Amuc_0152, Tubulin/FtsZ GTPase, Akkermansia muciniphila

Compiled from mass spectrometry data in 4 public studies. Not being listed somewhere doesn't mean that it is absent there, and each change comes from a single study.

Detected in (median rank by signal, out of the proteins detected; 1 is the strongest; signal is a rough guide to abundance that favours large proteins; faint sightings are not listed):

- cultured cells: rank 460 of 1100 (2 studies, 300 to 620)

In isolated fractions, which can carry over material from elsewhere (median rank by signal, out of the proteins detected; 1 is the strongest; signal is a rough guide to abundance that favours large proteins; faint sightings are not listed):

- cultured cells, extracellular vesicles: rank 330 of 1200 (1 study)

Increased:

- added Akkermansia muciniphila vs Bacteroides caecimuris alone, in control mice — feces of gnotobiotic mice colonized with Bacteroides caecimuris — quantified only in wild type, +Akkermansia (n=6)